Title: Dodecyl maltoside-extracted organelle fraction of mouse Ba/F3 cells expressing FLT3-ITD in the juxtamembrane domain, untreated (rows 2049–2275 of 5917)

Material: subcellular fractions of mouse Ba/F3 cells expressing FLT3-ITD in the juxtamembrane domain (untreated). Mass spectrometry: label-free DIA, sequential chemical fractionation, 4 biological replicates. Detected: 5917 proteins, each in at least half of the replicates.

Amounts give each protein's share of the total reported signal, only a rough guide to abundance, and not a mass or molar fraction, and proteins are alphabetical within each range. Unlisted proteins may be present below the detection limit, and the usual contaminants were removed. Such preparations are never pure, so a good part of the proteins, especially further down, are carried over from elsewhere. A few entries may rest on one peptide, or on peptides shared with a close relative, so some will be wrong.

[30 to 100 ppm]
symbol,protein
2010005H15Rik,
Aars,
Abhd1,Protein ABHD1
Abhd16a,Phosphatidylserine lipase ABHD16A
Abhd17b,Alpha/beta hydrolase domain-containing protein 17B
Abhd18,Protein ABHD18
Acad11,Acyl-CoA dehydrogenase family member 11
Acox1,Peroxisomal acyl-coenzyme A oxidase 1
Ado,2-aminoethanethiol dioxygenase
Aebp2,Zinc finger protein AEBP2
Ahcyl2,Putative adenosylhomocysteinase 3
Ahsa1,Activator of 90 kDa heat shock protein ATPase homolog 1
Akr1b1,Aldo-keto reductase family 1 member B1
Alg9,"Alpha-1,2-mannosyltransferase ALG9"
Ano6,Anoctamin-6
Ap2s1,AP-2 complex subunit sigma
Apex1,DNA repair nuclease/redox regulator APEX1
Api5,Apoptosis inhibitor 5
Apobr,Apolipoprotein B receptor
Aqp9,Aquaporin-9
Arfip1,Arfaptin-1
Arhgap1,Rho GTPase-activating protein 1
Arhgef1,Rho guanine nucleotide exchange factor 1
Atg9a,Autophagy-related protein 9A
Atp11a,Phospholipid-transporting ATPase IH
Atp11c,Phospholipid-transporting ATPase 11C
Bag5,BAG family molecular chaperone regulator 5
Bmp2k,BMP-2-inducible protein kinase
Bzw2,
Capn1,Calpain-1 catalytic subunit
Cbr4,3-oxoacyl-[acyl-carrier-protein] reductase
Ccdc167,Coiled-coil domain-containing protein 167
Cdca3,Cell division cycle-associated protein 3
Cdk5rap1,Mitochondrial tRNA methylthiotransferase CDK5RAP1
Chd4,Chromodomain-helicase-DNA-binding protein 4
Chtop,Chromatin target of PRMT1 protein
Clcn5,H(+)/Cl(-) exchange transporter 5
Cltb,Clathrin light chain B
Cmc1,COX assembly mitochondrial protein homolog
Coa7,Cytochrome c oxidase assembly factor 7
Commd3,COMM domain-containing protein 3
Cpsf2,Cleavage and polyadenylation specificity factor subunit 2
Ctbp1,C-terminal-binding protein 1
Dbi,Acyl-CoA-binding protein
Dhrs13,Dehydrogenase/reductase SDR family member 13
Dipk2a,Divergent protein kinase domain 2A
Dnajc1,DnaJ homolog subfamily C member 1
Dynll1,"Dynein light chain 1, cytoplasmic"
Edc4,Enhancer of mRNA-decapping protein 4
Eea1,Early endosome antigen 1
Efr3a,Protein EFR3 homolog A
Ehd1,EH domain-containing protein 1
Ehd4,EH domain-containing protein 4
Eif2s2,Eukaryotic translation initiation factor 2 subunit 2
Eif3h,Eukaryotic translation initiation factor 3 subunit H
Eif4e,Eukaryotic translation initiation factor 4E
Elmod2,ELMO domain-containing protein 2
Elovl1,Very long chain fatty acid elongase 1
Eprs,
Epx,Eosinophil peroxidase
Fam20b,Glycosaminoglycan xylosylkinase
Fam8a1,
Fastkd5,"FAST kinase domain-containing protein 5, mitochondrial"
Fip1l1,Pre-mRNA 3'-end-processing factor FIP1
Flnb,Filamin-B
Flot1,Flotillin-1
Frg1,Protein FRG1
Ftsj3,pre-rRNA 2'-O-ribose RNA methyltransferase FTSJ3
Fut7,"Alpha-(1,3)-fucosyltransferase 7"
Gimap1,GTPase IMAP family member 1
Gla,Alpha-galactosidase A
Glo1,Lactoylglutathione lyase
Glrx3,Glutaredoxin-3
Gmps,GMP synthase [glutamine-hydrolyzing]
Gna11,Guanine nucleotide-binding protein subunit alpha-11
Gns,N-acetylglucosamine-6-sulfatase
Gorasp1,Golgi reassembly-stacking protein 1
Gramd4,GRAM domain-containing protein 4
Grn,Progranulin
Guf1,"Translation factor Guf1, mitochondrial"
Hagh,"Hydroxyacylglutathione hydrolase, mitochondrial"
Hmga1,High mobility group protein HMG-I/HMG-Y
Hmgb3,High mobility group protein B3
Hnrnph3,
Huwe1,E3 ubiquitin-protein ligase HUWE1
Iba57,"Iron-sulfur cluster assembly factor IBA57, mitochondrial"
Icmt,Protein-S-isoprenylcysteine O-methyltransferase
Irf2bp2,Interferon regulatory factor 2-binding protein 2
Itfg1,T-cell immunomodulatory protein
Lasp1,LIM and SH3 domain protein 1
Letmd1,LETM1 domain-containing protein 1
Lmbrd1,Lysosomal cobalamin transport escort protein LMBD1
Lmna,Prelamin-A/C
Lrrc8c,Volume-regulated anion channel subunit LRRC8C
Lsm6,U6 snRNA-associated Sm-like protein LSm6
Luc7l3,Luc7-like protein 3
Man1b1,"Endoplasmic reticulum mannosyl-oligosaccharide 1,2-alpha-mannosidase"
Mat2a,S-adenosylmethionine synthase isoform type-2
Mettl9,Protein-L-histidine N-pros-methyltransferase
Mgrn1,E3 ubiquitin-protein ligase MGRN1
Mmab,Corrinoid adenosyltransferase MMAB
Mmgt1,ER membrane protein complex subunit 5
Mrfap1,MORF4 family-associated protein 1
Mrm1,"rRNA methyltransferase 1, mitochondrial"
Msh2,DNA mismatch repair protein Msh2
Msl3,MSL complex subunit 3
Mtap,S-methyl-5'-thioadenosine phosphorylase
Mtfp1,Mitochondrial fission process protein 1
Mtnd5,NADH-ubiquinone oxidoreductase chain 5
Mtrf1l,"Peptide chain release factor 1-like, mitochondrial"
Naaa,N-acylethanolamine-hydrolyzing acid amidase
Nat10,RNA cytidine acetyltransferase
Ndfip2,NEDD4 family-interacting protein 2
Ndst1,Bifunctional heparan sulfate N-deacetylase/N-sulfotransferase 1
Nedd8,Ubiquitin-like protein NEDD8
Ngrn,Neugrin
Nop53,Ribosome biogenesis protein NOP53
Npc1,NPC intracellular cholesterol transporter 1
Nsun3,"tRNA (cytosine(34)-C(5))-methyltransferase, mitochondrial"
Nt5c3b,7-methylguanosine phosphate-specific 5'-nucleotidase
Nudt2,Bis(5'-nucleosyl)-tetraphosphatase [asymmetrical]
Nudt21,Cleavage and polyadenylation specificity factor subunit 5
Nudt9,"ADP-ribose pyrophosphatase, mitochondrial"
Nup155,Nuclear pore complex protein Nup155
Nusap1,Nucleolar and spindle-associated protein 1
Parp1,Poly [ADP-ribose] polymerase 1
Pdcd5,Programmed cell death protein 5
Pdia5,Protein disulfide-isomerase A5
Pet117,"Protein PET117 homolog, mitochondrial"
Pex3,Peroxisomal biogenesis factor 3
Pfkl,"ATP-dependent 6-phosphofructokinase, liver type"
Phf23,PHD finger protein 23
Picalm,Phosphatidylinositol-binding clathrin assembly protein
Pla2g15,Lysosomal phospholipase A and acyltransferase
Plaa,Phospholipase A-2-activating protein
Plaur,Urokinase plasminogen activator surface receptor
Plin2,Perilipin-2
Ppil1,Peptidyl-prolyl cis-trans isomerase-like 1
Ppp3ca,Protein phosphatase 3 catalytic subunit alpha
Prdx2,Peroxiredoxin-2
Prkar2a,cAMP-dependent protein kinase type II-alpha regulatory subunit
Prmt1,Protein arginine N-methyltransferase 1
Psmc4,26S proteasome regulatory subunit 6B
Psmd3,26S proteasome non-ATPase regulatory subunit 3
Psmd6,26S proteasome non-ATPase regulatory subunit 6
Ptpn6,Tyrosine-protein phosphatase non-receptor type 6
Ptprcap,Protein tyrosine phosphatase receptor type C-associated protein
Ptprj,Receptor-type tyrosine-protein phosphatase eta
Pura,Transcriptional activator protein Pur-alpha
Rab17,Ras-related protein Rab-17
Rab37,Ras-related protein Rab-37
Rab9a,Ras-related protein Rab-9A
Rbm8a,RNA-binding protein 8A
Rbmx,"RNA-binding motif protein, X chromosome"
Rft1,Man(5)GlcNAc(2)-PP-dolichol translocation protein RFT1
Rnf13,E3 ubiquitin-protein ligase RNF13
Rpa3,Replication protein A 14 kDa subunit
Rpusd3,Mitochondrial mRNA pseudouridine synthase Rpusd3
Rras2,Ras-related protein R-Ras2
Rreb1,Ras-responsive element-binding protein 1
Rrp1,Ribosomal RNA processing protein 1 homolog A
S100a10,Protein S100-A10
Sars,
Scel,Sciellin
Scpep1,Retinoid-inducible serine carboxypeptidase
Sdhaf4,"Succinate dehydrogenase assembly factor 4, mitochondrial"
Sec23a,Protein transport protein Sec23A
Sec23ip,SEC23-interacting protein
Sec24b,
Selenok,Selenoprotein K
Sell,L-selectin
Setd2,Histone-lysine N-methyltransferase SETD2
Setmar,Histone-lysine N-methyltransferase SETMAR
Slc25a15,Mitochondrial ornithine transporter 1
Slc25a17,Peroxisomal membrane protein PMP34
Slc25a19,Mitochondrial thiamine pyrophosphate carrier
Slc25a28,Mitoferrin-2
Slc35b4,Nucleotide sugar transporter SLC35B4
Slc37a4,
Slc44a2,Choline transporter-like protein 2
Slc9a8,Sodium/hydrogen exchanger 8
Smarcc1,SWI/SNF complex subunit SMARCC1
Smc3,Structural maintenance of chromosomes protein 3
Smchd1,Structural maintenance of chromosomes flexible hinge domain-containing protein 1
Smim8,Small integral membrane protein 8
Smurf1,E3 ubiquitin-protein ligase SMURF1
Snap47,Synaptosomal-associated protein 47
Snrnp40,U5 small nuclear ribonucleoprotein 40 kDa protein
Sntb2,Beta-2-syntrophin
Snx27,Sorting nexin-27
Sqstm1,Sequestosome-1
Sri,Sorcin
Srsf11,
Stim2,Stromal interaction molecule 2
Strbp,Spermatid perinuclear RNA-binding protein
Stx18,Syntaxin-18
Stxbp2,Syntaxin-binding protein 2
Sumf2,Inactive C-alpha-formylglycine-generating enzyme 2
Sympk,Symplekin
Taldo1,Transaldolase
Tbc1d20,TBC1 domain family member 20
Tcof1,Treacle protein
Tgoln2,Trans-Golgi network integral membrane protein 2
Tmem106b,Transmembrane protein 106B
Tmem185b,Transmembrane protein 185B
Tmem222,Transmembrane protein 222
TMEM229B,Transmembrane protein 229B
Tmod2,Tropomodulin-2
Tmub1,Transmembrane and ubiquitin-like domain-containing protein 1
Tnfrsf26,Tumor necrosis factor receptor superfamily member 26
Tpm3,Tropomyosin alpha-3 chain
Ttc13,
Ttyh3,Protein tweety homolog 3
Ubiad1,UbiA prenyltransferase domain-containing protein 1
Ubqln2,Ubiquilin-2
Uqcc3,Ubiquinol-cytochrome-c reductase complex assembly factor 3
Usp19,Ubiquitin carboxyl-terminal hydrolase 19
Usp7,Ubiquitin carboxyl-terminal hydrolase 7
Uspl1,SUMO-specific isopeptidase USPL1
Was,Actin nucleation-promoting factor WAS
Washc2,WASH complex subunit 2
Wbp11,WW domain-binding protein 11
Wipf1,WAS/WASL-interacting protein family member 1
Zcchc8,Zinc finger CCHC domain-containing protein 8
Zdhhc17,Palmitoyltransferase ZDHHC17
Zdhhc20,Palmitoyltransferase ZDHHC20
Znf593,Zinc finger protein 593